Daphnia magna APZ42_017257 Cytochrome c oxidase subunit

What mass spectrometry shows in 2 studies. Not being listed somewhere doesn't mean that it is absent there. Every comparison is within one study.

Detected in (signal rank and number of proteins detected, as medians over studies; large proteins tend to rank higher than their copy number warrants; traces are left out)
- whole organism | #220 of 2300 (1 study)
- whole body | #310 of 4400 (1 study)
- gut | #420 of 5000 (1 study)